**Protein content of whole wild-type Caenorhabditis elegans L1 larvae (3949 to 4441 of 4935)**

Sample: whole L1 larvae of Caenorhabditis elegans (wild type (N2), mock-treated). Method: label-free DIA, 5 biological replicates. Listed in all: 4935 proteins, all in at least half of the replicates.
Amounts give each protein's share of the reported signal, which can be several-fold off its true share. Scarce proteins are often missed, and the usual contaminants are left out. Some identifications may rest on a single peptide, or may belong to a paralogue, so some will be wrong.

gene,protein name,amount (ppm)
cal-4,CALmodulin related genes,15
rga-1,Rho GTPase Activating protein,15
B0454.9,LIn-8 Domain containing,15
tba-9,Tubulin alpha chain,15
Y25C1A.8,Zinc finger Ran-binding domain-containing protein 2,15
C03D6.1,Piwi domain-containing protein,15
Y49A3A.3,tRNA:m(4)X modification enzyme TRM13,15
F46B6.4,Hflx-type G domain-containing protein,15
F14H3.4,Uncharacterized protein,15
scc-1,Sister chromatid cohesion protein 1,15
F33D11.8,Neuropeptide,15
algn-14,"Asparagine Linked Glycosylation (ALG) homolog, Nematode",15
R05H10.1,aralkylamine N-acetyltransferase,15
C53B4.4,PDZ Domain containing,15
Y32H12A.8,WDR59/RTC1-like RING zinc finger domain-containing protein,15
C27A12.7,RBR-type E3 ubiquitin transferase,15
daf-2,Insulin-like receptor,15
R11D1.10,FYVE-type domain-containing protein,15
Y116A8C.13,DNA repair and recombination protein RAD54-like,15
chaf-1,CHromatin Assembly Factor,15
seb-3,SEcretin/class B GPCR,15
F25H8.1,tRNA (guanine(9)-N(1))-methyltransferase,15
C49C3.10,Protein kinase domain-containing protein,15
Y52B11A.4,GTP-binding protein GEM,15
hpo-3,Chitin synthase,15
nhr-66,Nuclear hormone receptor family member nhr-66,15
C23H4.3,Carboxylesterase type B domain-containing protein,15
pll-1,Phosphoinositide phospholipase C,15
C18F10.7,Ankyrin repeat domain-containing protein,15
ZK287.7,RNA_ligase domain-containing protein,15
tag-229,Hemimethylated DNA-binding domain-containing protein,15
R05A10.2,Secreted phosphoprotein 1,15
T04C4.1,UDENN FNIP1/2-type domain-containing protein,15
lmtr-3,"Late endosomal/lysosomal adaptor, Mapk (MAPK) and mToR (MTOR) activator homolog",15
F11E6.7,CID domain-containing protein,15
C11H1.7,DUF3456 domain-containing protein,15
cyp-33c9,CYtochrome P450 family,15
C23H4.7,Carboxylic ester hydrolase,15
B0365.9,Chondroitin proteoglycan 4 domain-containing protein,15
lir-1,LIn-26 Related,15
dnj-22,DNaJ domain (Prokaryotic heat shock protein),15
dyb-1,Dystrobrevin-1,15
F37B12.3,"ditrans,polycis-polyprenyl diphosphate synthase [(2E,6E)-farnesyldiphosphate specific]",15
ugt-51,UDP-GlucuronosylTransferase,14
egl-20,Wnt homolog,14
F26A1.13,Smr domain-containing protein,14
hmr-1,Cadherin-related hmr-1,14
xpf-1,(Xeroderma Pigmentosum group F) DNA repair gene homolog,14
T19E7.6,SCP2_2 domain-containing protein,14
rilp-1,RILP (Rab7-Interacting Lysosomal Protein) homolog,14
T09F3.5,RNase H type-1 domain-containing protein,14
F28A12.3,Protein quiver,14
acl-5,ACyLtransferase-like,14
gpa-18,"G Protein, Alpha subunit",14
gro-1,tRNA isopentenyl transferase,14
hsp-12.3,Heat Shock Protein,14
ced-2,Cell death abnormality protein 2,14
F17C8.3,F-box domain-containing protein,14
C23F12.4,LisH domain-containing protein,14
tbc-10,TBC (Tre-2/Bub2/Cdc16) domain family,14
F01D4.5,PHD-type domain-containing protein,14
R57.2,Domain of unknown function DB domain-containing protein,14
C42D8.1,MARVEL domain-containing protein,14
droe-4,Dietary restriction over expressed,14
snpc-1.1,SNAPc (Small Nuclear RNA Activating Complex) homolog,14
pqn-20,Prion-like-(Q/N-rich)-domain-bearing protein,14
Y105E8B.9,Beta-glucuronidase,14
Y46G5A.15,Uncharacterized protein,14
ztf-3,Zinc finger putative Transcription Factor family,14
C26D10.6,G protein,14
mml-1,Protein WBSCR14 homolog,14
B0507.10,Protein containing ALS2cr12 (ALS2CR12) signature,14
cpt-6,Carnitine Palmitoyl Transferase,14
F54D5.3,NIM-2 protein,14
irg-6,Infection Response protein,14
sur-7,SUppressor of activated let-60 Ras,14
F45E1.1,KfrA_N domain-containing protein,14
F11C7.2,ShKT domain-containing protein,14
snx-17,Sorting nexin-17 homolog,14
C35D10.5,Ubiquinol-cytochrome c chaperone domain-containing protein,14
Y46G5A.18,R3H-associated N-terminal domain-containing protein,14
Y105E8A.21,C2H2-type domain-containing protein,14
glb-11,GLoBin related,14
C42C1.12,PAP2_C domain-containing protein,14
T01G5.1,Protein kinase domain-containing protein,14
F15D3.6,PRELI/MSF1 domain-containing protein,14
F56F11.2,BTB domain-containing protein,14
K11D12.11,BPTI/Kunitz inhibitor domain-containing protein,14
F28D9.4,Transmembrane protein 242,14
Y48G1C.10,Myotubularin phosphatase domain-containing protein,14
F22E12.1,BPTI/Kunitz inhibitor domain-containing protein,14
C41D11.3,Cysteine/serine-rich nuclear protein N-terminal domain-containing protein,14
F17C11.11,Uncharacterized protein,14
F53F4.12,Thioredoxin domain-containing protein,14
K11E4.2,SH2 domain-containing protein,14
snn-1,SyNapsiN,14
C53B7.3,Prion-like-(Q/N-rich)-domain-bearing protein,14
fbxa-3,F-box A protein,14
lpr-2,LiPocalin-Related protein,14
tsp-11,Tetraspanin,14
abhd-12,ABHydrolase Domain containing homolog,14
F41G3.10,ShKT domain-containing protein,14
C11H1.3,RING-type E3 ubiquitin transferase,14
math-24,MATH (Meprin-associated Traf homology) domain containing,14
piit-1,Protease Inhibitor I2 (Two),14
nhr-61,Nuclear hormone receptor family member nhr-61,14
taf-7.2,TAF (TBP-associated transcription factor) family,14
mec-7,Tubulin beta-1 chain,14
T04H1.5,G patch domain-containing protein 11,13
mrp-8,Multidrug resistance-associated protein 1,13
F53H1.3,UDENN domain-containing protein,13
C48E7.6,Chondroitin sulfate proteoglycan 4,13
pqn-31,Prion-like-(Q/N-rich)-domain-bearing protein,13
F09F7.6,Ferritin,13
pph-1,Serine/threonine-protein phosphatase,13
Y34B4A.5,DUF19 domain-containing protein,13
aip-1,Arsenite Inducible Protein,13
T28A11.16,T20D4.11-like domain-containing protein,13
Y54F10BM.1,PPM-type phosphatase domain-containing protein,13
T02C5.1,TNFR-Cys domain-containing protein,13
rbr-2,Lysine-specific demethylase rbr-2,13
pdi-1,Protein disulfide-isomerase 1,13
baz-2,Bromodomain adjacent to zinc finger domain protein 2,13
cpt-4,Carnitine Palmitoyl Transferase,13
orc-3,ORC (Origin Recognition Complex) subunit,13
kxd-1,KXDl (KxDL) motif containing homolog,13
Y56A3A.31,SOSS complex subunit A homolog,13
Y69H2.15,BTB domain-containing protein,13
sos-1,Son of sevenless homolog,13
sulp-1,Anion transporter SULP-1a,13
ZK1193.2,Uncharacterized protein,13
F53H8.3,Major facilitator superfamily (MFS) profile domain-containing protein,13
tsp-10,TetraSPanin family,13
ears-2,Glutamyl(E) Amino-acyl tRNA Synthetase,13
T07D4.5,P53 and DNA damage-regulated protein 1,13
T04A8.8,Rad60/SUMO-like domain-containing protein,13
R90.1,Protein kinase domain-containing protein,13
C49A9.3,Uncharacterized protein,13
F58E6.13,EGF-like domain-containing protein,13
Y54E10BR.3,RING-type E3 ubiquitin transferase,13
irg-1,Protein irg-1,13
cyk-4,CYtoKinesis defect,13
F40F8.4,Fatty-acid and retinol-binding protein 1,13
exp-2,BTB domain-containing protein,13
Y20F4.4,C2H2-type domain-containing protein,13
DY3.8,SWEET sugar transporter,13
F49C12.14,DUF19 domain-containing protein,13
F33G12.3,DUF1308 domain-containing protein,13
C31B8.7,Glycosyltransferase family 92 protein,13
col-2,Cuticle collagen 2,13
nhr-12,Nuclear hormone receptor family member nhr-12,13
T05E12.6,CUB-like domain-containing protein,13
nep-21,Neprilysin-21,13
gei-6,GEX Interacting protein,13
M03F8.6,Uncharacterized protein,13
F09A5.4,Mps One Binder (Mats/MOB1) homolog,13
unc-69,Short coiled-coil protein homolog,13
C54G4.9,RAP domain-containing protein,13
cgp-1,Caenorhabditis GTP-binding Protein,13
F55B11.4,UPAR/Ly6 domain-containing protein,13
B0507.3,Mediator of RNA polymerase II transcription subunit 15,13
F26E4.4,DNA-directed RNA polymerase III subunit RPC4,13
xrep-4,F-box domain-containing protein,13
K04G2.9,MARVEL domain-containing protein,13
W08G11.3,Trichohyalin,13
plc-1,Phosphoinositide phospholipase C,13
eri-12,Enhanced RNAI (RNA interference),13
tbc-8,Rab GTPase-activating protein tbc-8,13
F08D12.3,CC domain-containing protein,13
clec-49,C-type LECtin,13
parp-1,Poly [ADP-ribose] polymerase 1,13
fbxa-95,F-box A protein,13
F25E5.1,BTB domain-containing protein,13
R07E5.11,Intraflagellar transport protein 46 homolog,12
Y106G6G.2,SEC7 domain-containing protein,12
clh-6,Chloride channel protein,12
Y69A2AR.31,GDNF/GAS1 domain-containing protein,12
Y55F3AM.11,Methyltransferase FkbM domain-containing protein,12
K08E7.6,Myb_DNA-bind_5 domain-containing protein,12
C33D9.13,Uncharacterized protein,12
ZK973.1,S1 motif domain-containing protein,12
csr-1,Chromosome-Segregation and RNAi deficient,12
F18H3.4,Lebercilin domain-containing protein,12
C55A6.10,NARG2_C domain-containing protein,12
ubc-19,UBiquitin Conjugating enzyme,12
F18A11.5,BTB domain-containing protein,12
tag-325,WW domain-containing protein tag-325,12
C04F12.8,Protein-tyrosine-phosphatase,12
ppk-3,PIP Kinase,12
E01G4.6,CPG4 domain-containing protein,12
C06E4.3,"DeHydrogenases, Short chain",12
pqn-68,D-tyrosyl-tRNA(Tyr) deacylase,12
Y34D9A.7,PSP proline-rich domain-containing protein,12
abts-4,Anion transporter ABTS-4a,12
F35A5.2,Secreted protein,12
imp-1,IntraMembrane Protease (IMPAS) family,12
Y55D9A.2,G-patch domain-containing protein,12
F31C3.3,FMP27/BLTP2/Hobbit GFWDK motif-containing RBG unit domain-containing protein,12
C09E8.1,Sodium-and chloride-dependent glycine transporter 2,12
H41C03.3,Uncharacterized protein,12
F58H1.8,Uncharacterized protein,12
mlcd-1,MaLonyl CoA Decarboxylase,12
D1007.4,AD domain-containing protein,12
Y46G5A.35,Alpha-ketoglutarate-dependent dioxygenase AlkB-like domain-containing protein,12
C31E10.6,CCDC93 N-terminal domain-containing protein,12
R10D12.13,CCD97-like C-terminal domain-containing protein,12
Y43C5B.3,SLC (SoLute Carrier) homolog,12
ire-1,Serine/threonine-protein kinase/endoribonuclease ire-1,12
C35E7.11,Glutamic acid-rich protein-like,12
Y51A2D.13,PLD phosphodiesterase domain-containing protein,12
ttr-39,TransThyretin-Related family domain,12
R02D5.3,Ground-like domain-containing protein,12
R06A10.4,Protein kinase domain-containing protein,12
Y75B8A.3,Carboxylesterase type B domain-containing protein,12
Y39G10AR.11,TPR_MLP1_2 domain-containing protein,12
C13B7.6,Uncharacterized protein,12
K05B2.4,Acyl-coenzyme A thioesterase 1-like,12
gst-21,Glutathione S-Transferase,12
hosl-1,Hormone-sensitive lipase,12
math-41,MATH (Meprin-associated Traf homology) domain containing,12
lmp-2,LAMP (Lysosome-associated membrane protein) homolog,12
ZK792.1,Acid phosphatase-like protein 2,12
Y94H6A.12,peptidyl-tRNA hydrolase,12
F42A9.8,CBFD_NFYB_HMF domain-containing protein,12
wago-4,Argonaute protein wago-4,12
K07E8.7,Pseudouridine synthase,12
M163.8,ShKT domain-containing protein,12
DH11.2,F-box domain-containing protein,12
C52B9.8,Methyltransferase-like protein 13,12
K10B3.1,Small EDRK-rich factor-like N-terminal domain-containing protein,12
idi-1,Isopentenyl Diphosphate Isomerase,12
F54D10.5,Uncharacterized protein,12
mlc-6,Myosin Light Chain,12
C18A11.1,Activator of Hsp90 ATPase homolog 1-like protein,12
nra-3,Nicotinic Receptor Associated,12
pisy-1,CDP-diacylglycerol--inositol 3-phosphatidyltransferase,12
B0491.6,DNA helicase,12
arrd-6,ARRestin Domain protein,12
hum-7,"Heavy chain, Unconventional Myosin",12
cpn-2,Transgelin,12
rict-1,RICTOR_N domain-containing protein,12
ver-2,Protein ver-2,12
T07F10.3,RRM domain-containing protein,11
F17H10.1,GPI inositol-deacylase,11
F54E7.9,N-terminal methionine N(alpha)-acetyltransferase NatE,11
C46C11.3,Integral membrane protein,11
nhr-32,Nuclear Hormone Receptor family,11
gon-14,HAT C-terminal dimerisation domain-containing protein,11
eri-1,3'-5' exonuclease eri-1,11
paqr-2,Progestin and AdipoQ Receptor family,11
H21P03.2,Non-structural maintenance of chromosomes element 4,11
K03A1.4,EF-hand domain-containing protein,11
R02D1.2,Phenazine biosynthesis-like domain-containing protein,11
Y39B6A.5,Secreted protein,11
C09E9.1,Uncharacterized protein C09E9.1,11
Y32H12A.7,ABC1 atypical kinase-like domain-containing protein,11
fbxa-38,F-box A protein,11
ddl-2,WASH complex subunit homolog 1,11
apt-9,AdaPTin or adaptin-related protein,11
F55A11.1,EF-hand domain-containing protein,11
T25G12.6,VWFA domain-containing protein,11
C56G2.15,N-acetyltransferase domain-containing protein,11
B0222.5,BPTI/Kunitz inhibitor domain-containing protein,11
nlp-8,Neuropeptide-like protein nlp-8,11
spe-15,Myosin motor domain-containing protein,11
metl-5,rRNA N(6)-adenosine-methyltransferase metl-5,11
C54E10.6,Protein MNN4-like,11
dhhc-10,Palmitoyltransferase,11
T26H5.4,Chitinase,11
ags-3,Activator of G protein Signalling,11
T27A3.7,Phorbol-ester/DAG-type domain-containing protein,11
F41H10.3,RNA-directed RNA polymerase,11
F08B6.1,BPH_3 domain-containing protein,11
edg-1,Protein edg-1,11
Y41C4A.8,DUF3105 domain-containing protein,11
ech-9,Enoyl-CoA Hydratase,11
C34D10.2,C3H1-type domain-containing protein,11
F07B7.12,PHR domain-containing protein,11
clec-227,C-type LECtin,11
C36E6.2,Next to BRCA1 central domain-containing protein,11
F21D5.6,Ribonuclease H2 subunit B wHTH domain-containing protein,11
lag-1,Suppressor of hairless protein homolog,11
F45D3.2,Branchpoint-bridging protein,11
C27D8.4,NAD-dependent epimerase/dehydratase domain-containing protein,11
F47G3.3,KIF-binding protein,11
Y50D7A.8,PDZ domain-containing protein,11
F59B8.1,Uncharacterized protein,11
nlp-55,Neuropeptide-Like Protein,11
Y42H9AR.4,ELM2 domain-containing protein,11
Y9C9A.8,F-box domain-containing protein,10
K03B8.8,Conserved secreted protein,10
C05G5.2,WASH complex subunit FAM21,10
oga-1,O-GlcNAc selective N-Acetyl-beta-D-glucosaminidase (O-GlcNAcase),10
Y48G10A.2,E3 ubiquitin-protein ligase UBR7,10
zen-4,Kinesin-like protein,10
T10B10.4,Glycine N-acyltransferase-like protein,10
oxa-1,OXA mitochondrial inner membrane insertase homolog,10
F52H2.7,C2 domain-containing protein,10
crm-1,CRiM (Cysteine Rich motor neuron protein) homolog,10
arrd-19,ARRestin Domain protein,10
C07D10.5,PAP-associated domain-containing protein,10
lgc-45,Ligand-Gated ion Channel,10
T20F10.2,Leucine zipper protein 1,10
C17H11.2,CNDH2_C domain-containing protein,10
klu-2,KLUmpfuss related,10
Y66D12A.24,MARVEL domain-containing protein,10
F52B11.5,FTH domain-containing protein,10
dhhc-14,Palmitoyltransferase,10
C53D6.6,HAT C-terminal dimerisation domain-containing protein,10
skr-5,SKp1 Related (Ubiquitin ligase complex component),10
F13G3.6,Glycosyltransferase 2-like domain-containing protein,10
mct-2,MonoCarboxylate Transporter family,10
C05G5.3,Matrix-remodeling-associated protein 7,10
F26G1.1,VPS35 endosomal protein sorting factor-like,10
C09D4.4,DUF676 domain-containing protein,10
ntl-11,NOT-Like (Yeast CCR4/NOT complex component),10
D1037.1,Protein SON,10
taf-6.1,TAF (TBP-associated transcription factor) family,10
B0393.3,F-box domain-containing protein,10
F36D3.1,AUDH_Cupin domain-containing protein,10
tig-2,TransformIng Growth factor beta family,10
catp-3,Cation transporting ATPase,10
cept-1,Choline/EthanolaminePhosphoTransferase,10
cpd-2,CarboxyPeptidase D family,9.9
B0261.1,Myb-like domain-containing protein,9.9
T01B6.1,Uncharacterized protein,9.9
fbxa-128,F-box A protein,9.9
F56C9.8,Secreted protein,9.9
rhgf-1,RHo Guanine nucleotide exchange Factor,9.8
F56C11.6,Carboxylic ester hydrolase,9.8
attf-6,AT hook Transcription Factor family,9.8
Y82E9BR.22,ATP synthase subunit epsilon,9.8
dre-1,F-box protein dre-1,9.8
mut-2,MUTator,9.8
flp-28,FMRF-Like Peptide,9.8
F18A11.2,CRAL-TRIO domain-containing protein,9.8
Y64G10A.7,Multiple epidermal growth factor-like domains protein 6,9.8
perm-5,PERMeable eggshell,9.8
F22D3.6,Paracaspase,9.8
tbc-13,TBC (Tre-2/Bub2/Cdc16) domain family,9.7
F43C11.9,"Enhanced Nuclear RnaI (RNAi), T. Duchaine",9.7
F13D2.1,Alpha-2-macroglobulin domain-containing protein,9.7
fbxa-166,F-box A protein,9.7
C06A12.3,GSKIP domain-containing protein,9.7
ZK792.4,ANK_REP_REGION domain-containing protein,9.7
frm-2,FERM domain (Protein4.1-ezrin-radixin-moesin) family,9.7
scrm-4,Phospholipid scramblase,9.7
otub-4,OTUBain deubiquitylating protease homolog,9.7
F13E6.5,Phosphatidic acid phosphatase type 2/haloperoxidase domain-containing protein,9.7
oac-59,O-ACyltransferase homolog,9.6
san-1,BUB1 N-terminal domain-containing protein,9.6
M04G7.1,ShKT domain-containing protein,9.6
athp-2,AT Hook plus PHD finger transcription factor,9.6
mtm-6,"Phosphatidylinositol-3,5-bisphosphate 3-phosphatase MTMR6",9.6
ZC455.1,LIM domain protein,9.5
vap-1,Venom allergen-like protein,9.5
Y39G8B.5,Protein kinase domain-containing protein,9.5
C25H3.11,Uncharacterized protein,9.5
spv-1,Spermathecal Physiology Variant,9.5
hcp-2,HoloCentric chromosome binding Protein,9.5
unc-31,Uncharacterized protein,9.5
T05F1.9,F-box associated domain-containing protein,9.5
xpa-1,XPA (Xeroderma pigmentosum comp grp A) related,9.5
oxi-1,OXidative stress Induced,9.5
F55A12.2,DUF1691 domain-containing protein,9.5
clec-186,C-type LECtin,9.5
pnk-4,PaNtothenate Kinase,9.4
M01F1.9,Arrestin_N domain-containing protein,9.4
fbxa-19,F-box A protein,9.4
lrp-2,Low-density lipoprotein RecePtor related,9.4
ugt-64,UDP-GlucuronosylTransferase,9.4
F30A10.3,Kinase,9.4
ZK688.11,Transmembrane protein,9.4
egl-19,Voltage-dependent L-type calcium channel subunit alpha,9.4
EGAP2.1,DDE_Tnp_ISL3 domain-containing protein,9.3
B0261.7,Zf-tcix domain-containing protein,9.3
F46H5.2,Protein kinase domain-containing protein,9.3
hira-1,Protein HIRA,9.3
K09E4.2,"dolichyl-P-Man:Man5GlcNAc2-PP-dolichol alpha-1,3-mannosyltransferase",9.3
acl-8,ACyLtransferase-like,9.3
lst-6,Lateral Signaling Target,9.3
tbc-2,TBC (Tre-2/Bub2/Cdc16) domain family,9.3
C25F9.5,SNF2 N-terminal domain-containing protein,9.3
ssu-2,Suppressor of Stomatin mutant Uncoordination,9.3
tag-243,Costars domain-containing protein,9.2
gst-23,Glutathione S-Transferase,9.2
dhhc-1,Palmitoyltransferase,9.2
T23B3.1,Movement protein,9.2
sas-7,Spindle assembly abnormal protein 7,9.2
efl-2,E2F-like (Mammalian transcription factor),9.2
M18.3,Asparagine synthetase domain-containing protein,9.1
nhr-70,Nuclear Hormone Receptor family,9.1
F14B8.6,Uncharacterized protein,9.1
mbk-2,Dual specificity tyrosine-phosphorylation-regulated kinase mbk-2,9.1
eor-2,EOR-2,9.1
K11H12.5,DUF4276 family protein,9.1
Y106G6D.8,Activin_recp domain-containing protein,9.1
F46H5.4,C2 DOCK-type domain-containing protein,9.1
Y22D7AL.9,Tetratricopeptide repeat protein 7B,9
cpr-8,Cysteine PRotease related,9
pitp-1,PhosphatidylInositol Transfer Protein family,9
C05D2.10,WD repeat-containing protein 37,9
C04E6.11,RAP domain-containing protein,9
pqn-94,Prion-like-(Q/N-rich)-domain-bearing protein,9
pgp-12,P-GlycoProtein related,9
Y43B11AR.3,TruB_N domain-containing protein,9
F41B4.3,Proteobacterial sortase system OmpA family protein,9
F48G7.5,ShKT domain-containing protein,8.9
nhr-64,Nuclear hormone receptor family member nhr-64,8.9
aat-2,Amino Acid Transporter,8.9
F48E3.9,Trichohyalin,8.9
Y46D2A.2,CUB_2 domain-containing protein,8.9
ccch-3,CCCH-type zinc finger putative transcription factor,8.9
del-3,DEgenerin Like,8.9
oig-5,One IG domain,8.8
smg-7,DNA/RNA-binding domain-containing protein,8.8
K04C1.2,SAM domain-containing protein,8.8
C18B12.4,RING-type domain-containing protein,8.8
tank-1,Poly [ADP-ribose] polymerase tankyrase,8.8
Y39A1A.20,Uncharacterized protein,8.8
mef-2,MEF2 transcription factor homolog,8.8
sek-6,SAPK/ERK kinase,8.8
che-2,CHE-2 protein,8.7
hda-6,Histone deacetylase,8.7
T03D3.5,CUE domain-containing protein,8.7
F19B10.1,FAM192A_Fyv6_N domain-containing protein,8.7
sqv-6,Xylosyltransferase sqv-6,8.7
F13H10.5,glycerophosphocholine cholinephosphodiesterase,8.7
F47G4.4,WD_REPEATS_REGION domain-containing protein,8.7
rab-37,RAB family,8.7
F25E5.8,S39A8 protein,8.6
F53H2.3,WW domain-containing protein,8.6
Y65B4A.2,Peptidase C1A papain C-terminal domain-containing protein,8.6
hbl-1,Hunchback-like protein,8.6
unc-7,Innexin unc-7,8.6
Y64H9A.2,Neuropeptide-Like Protein,8.6
B0001.5,MABP domain-containing protein,8.6
M01E5.2,Mitochondrial ribosome-associated GTPase 2,8.6
W05F2.4,Uncharacterized protein,8.6
ten-1,Teneurin-1,8.5
lurp-1,LU (Ly6 Urokinase plasminogen) domain Receptor-related Protein,8.5
ZK185.5,Cation efflux protein cytoplasmic domain-containing protein,8.5
chpf-2,Calcineurin-like EF-Hand Protein Family member,8.5
rsy-1,Regulator of SYnapse formation,8.5
R11.2,Neuropeptide-Like Protein,8.5
cdh-7,CaDHerin family,8.5
bcl-11,Mammalian BCL (B cell lymphoma) gene homologs,8.5
F46C5.6,Serine/threonine-protein phosphatase 4 regulatory subunit 4,8.5
ift-74,IFT (Chlamydomonas IntraFlagellar Transport) homolog,8.4
C44F1.1,Uncharacterized protein,8.4
R11D1.12,Neuropeptide-Like Protein,8.4
suds-3,DUF2040 domain-containing protein,8.4
atg-9,Autophagy-related protein 9,8.4
lsy-13,ING family member lsy-13,8.4
sym-4,WD repeat-containing protein 44,8.4
M28.10,Flo11 domain-containing protein,8.4
C53A3.2,Phosphoglycolate phosphatase,8.3
R05A10.3,DUF148 domain-containing protein,8.3
glb-15,GLoBin related,8.3
W03G9.8,Mitotic spindle organiZing protein (MOZART) homolog,8.2
D1081.7,HTH OST-type domain-containing protein,8.2
C06B8.2,Nucleotid_trans domain-containing protein,8.2
clec-209,C-type LECtin,8.2
bus-17,Hexosyltransferase,8.2
B0336.7,THAP-type domain-containing protein,8.2
nlp-20,Neuropeptide-Like Protein,8.2
F21F3.6,DUF4149 domain-containing protein,8.2
btb-9,BTB (Broad/complex/Tramtrack/Bric a brac) domain protein,8.1
kcnl-1,"KCNN (Potassium K ChaNNel, calcium activated)-Like",8.1
F34D10.6,ANK_REP_REGION domain-containing protein,8.1
oac-46,O-ACyltransferase homolog,8
C26E6.12,OBG-type G domain-containing protein,8
Y42G9A.2,Secreted protein,8
ing-3,Inhibitor of growth protein,7.9
Y53G8B.2,Acyltransferase,7.9
mut-14,MUTator,7.9
rbg-3,RaB GAP related,7.9
Y48G8AL.7,Origin recognition complex subunit 6,7.9
cyp-33e1,CYtochrome P450 family,7.9
sfrp-1,Secreted Frizzled-Related Protein,7.9
nmtn-1,NeMiTiN (Neuronal enriched MAP interacting protein) homolog,7.9
Y49E10.4,protein disulfide-isomerase,7.8
rfip-1,Rab-11 Family Interacting-Protein,7.8
F43H9.3,Poly(A) RNA polymerase mitochondrial-like central palm domain-containing protein,7.8
adpr-1,ADiPose (Drosophila obesity gene) Related,7.7
taf-8,TAF (TBP-associated transcription factor) family,7.7
B0001.2,Uncharacterized protein,7.7
nfm-1,NeuroFibroMatosis homolog,7.7
W01C8.5,DM13 domain-containing protein,7.7
D2085.7,Integrase,7.7
ZK909.6,Secreted phosphoprotein 24,7.6
T19B10.5,PDZ domain-containing protein,7.6
W05H9.4,ANK_REP_REGION domain-containing protein,7.6